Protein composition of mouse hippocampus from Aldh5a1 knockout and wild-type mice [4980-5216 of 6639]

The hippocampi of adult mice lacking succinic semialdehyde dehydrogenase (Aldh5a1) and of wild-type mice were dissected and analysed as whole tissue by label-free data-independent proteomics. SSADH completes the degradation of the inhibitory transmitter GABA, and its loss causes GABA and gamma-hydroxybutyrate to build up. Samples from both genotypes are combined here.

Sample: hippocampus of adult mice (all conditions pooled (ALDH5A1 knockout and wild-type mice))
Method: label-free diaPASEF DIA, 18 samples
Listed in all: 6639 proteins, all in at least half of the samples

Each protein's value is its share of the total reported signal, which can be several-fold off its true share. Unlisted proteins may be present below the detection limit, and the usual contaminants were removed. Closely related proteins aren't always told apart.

rank	symbol	share (ppm)
4980	Phldb1	20
4981	Ap4m1	20
4982	Pik3cb	20
4983	Rsf1	20
4984	Chmp2b	20
4985	Tmtc3	20
4986	Pcif1	20
4987	Wdr81	20
4988	Bag1	20
4989	Itch	20
4990	Riox1	20
4991	Stk38l	20
4992	Nhsl1	20
4993	Dkc1	20
4994	Tmem63c	20
4995	Adar	20
4996	Lrrc4c	20
4997	Cntn4	20
4998	Nsun2	20
4999	Vps26c	20
5000	Gria4	20
5001	Bcas2	20
5002	Pcdha4	20
5003	Polr2g	20
5004	Nup43	20
5005	Atp11c	20
5006	Galk2	20
5007	Cwc15	20
5008	Sema6d	20
5009	Uvrag	20
5010	Peak1	20
5011	Aup1	20
5012	Tbc1d25	20
5013	Phlpp1	20
5014	Mfap1a/Mfap1b	20
5015	Lage3	20
5016	Unc5c	20
5017	Olfm2	20
5018	Isg15	20
5019	Nat14	20
5020	Ergic3	20
5021	Arhgef28	20
5022	Sdk2	20
5023	Tyro3	20
5024	Pygl	20
5025	Ctif	20
5026	Zfyve21	20
5027	Abca1	20
5028	Vps13d	20
5029	Ccdc85b	20
5030	Osbpl2	20
5031	Anapc5	20
5032	Adcy8	20
5033	Ppip5k2	20
5034	Qtrt2	20
5035	Ugdh	20
5036	Rab8a	20
5037	Adam17	20
5038	Dnajc13	20
5039	Hmbs	20
5040	Mrpl30	20
5041	Vps33b	20
5042	Mtg1	20
5043	Ncbp2as2	19
5044	Mtif2	19
5045	C3	19
5046	Gnpat	19
5047	Shd	19
5048	Zer1	19
5049	Dcp1a	19
5050	Anxa4	19
5051	Phkb	19
5052	Tmem178a	19
5053	Tle5	19
5054	Plxdc2	19
5055	Q8VE95	19
5056	Irf2bp2	19
5057	Capn1	19
5058	Acox3	19
5059	Cdk18	19
5060	Dpf2	19
5061	Fyttd1	19
5062	Adcyap1r1	19
5063	Nat8l	19
5064	Unc79	19
5065	Ca8	19
5066	Phc2	19
5067	Gabra2	19
5068	Tbc1d7	19
5069	Mettl9	19
5070	Xrcc5	19
5071	Gprasp1	19
5072	Prmt3	19
5073	Ccdc28a	19
5074	Ankrd44	19
5075	Klhl11	19
5076	Ccdc90b	19
5077	Tbl2	19
5078	Asic1	19
5079	Serpinc1	19
5080	Ccm2	19
5081	Cars2	19
5082	Thsd7a	19
5083	Nolc1	19
5084	Grk3	19
5085	Qrsl1	19
5086	Ccdc50	19
5087	Cherp	19
5088	Usp31	19
5089	Rad21	19
5090	Ranbp2	19
5091	Tbl1xr1	19
5092	Toe1	19
5093	Zmynd8	19
5094	Cdc27	19
5095	Fam114a2	19
5096	Tmem177	19
5097	Wnk3	19
5098	Fibcd1	19
5099	Crppa	19
5100	Atrn	19
5101	Tmem132e	19
5102	Adgrg1	19
5103	Abca7	19
5104	Sv2c	19
5105	Actl6a	19
5106	Cdh4	19
5107	Pycard	19
5108	Renbp	19
5109	Spryd3	19
5110	Aars2	19
5111	Pja2	19
5112	Plxnb3	19
5113	Snupn	19
5114	Golm1	19
5115	Pkp2	19
5116	Jph4	19
5117	Zfpl1	19
5118	Ldhd	19
5119	Obscn	19
5120	Plekho2	19
5121	Ankrd40	19
5122	Garnl3	19
5123	Dop1b	19
5124	Rps6kb2	19
5125	Kdm1a	19
5126	Adora1	19
5127	Diablo	19
5128	Parva	19
5129	Mtcl2	19
5130	Smpd1	19
5131	Tspan5	19
5132	Angel2	19
5133	Slc7a1	19
5134	Lias	19
5135	Hemk2	19
5136	Mrpl10	19
5137	Cpne8	19
5138	Slc7a10	19
5139	Ogfod1	19
5140	Tmem87a	19
5141	Ppcs	19
5142	Mrps26	19
5143	Grm4	19
5144	Brinp2	19
5145	Csmd2	19
5146	Prom1	19
5147	Ccdc51	18
5148	Thyn1	18
5149	Hycc1	18
5150	Neu1	18
5151	Osbpl3	18
5152	Thrsp	18
5153	Mapk9	18
5154	Max	18
5155	Grid2	18
5156	Mrps6	18
5157	Dglucy	18
5158	Pars2	18
5159	Prkag1	18
5160	Cp	18
5161	Trhde	18
5162	Serac1	18
5163	Tbr1	18
5164	Zhx3	18
5165	Pdzd8	18
5166	Atl3	18
5167	Lrrc49	18
5168	Anxa1	18
5169	Usp11	18
5170	Cldn10	18
5171	St8sia3	18
5172	Glyctk	18
5173	Erbb4	18
5174	Tmem70	18
5175	Ncoa7	18
5176	Bnip3	18
5177	Rmnd1	18
5178	Ppp1r11	18
5179	Dnph1	18
5180	Jph3	18
5181	Hacl1	18
5182	Eif2d	18
5183	Stam2	18
5184	Fam120b	18
5185	Aspa	18
5186	Rasa2	18
5187	Wdr24	18
5188	Cdr2l	18
5189	Hlcs	18
5190	Cc2d1b	18
5191	Wdr33	18
5192	Exosc8	18
5193	Mrps18c	18
5194	Dph7	18
5195	Acad11	18
5196	Stk16	18
5197	Scrib	18
5198	Cfh	18
5199	Tbc1d23	18
5200	Wasf2	18
5201	Ubr1	18
5202	Cmc2	18
5203	Ankrd17	18
5204	Rnase4	18
5205	Snn	18
5206	Nadk	18
5207	Pcdhac2	18
5208	Fbln1	18
5209	Gfm2	18
5210	Osbpl9	18
5211	Ssbp3	18
5212	Rin1	18
5213	Itih5	18
5214	Abcc4	18
5215	Fam107a	18
5216	Gtf2b	18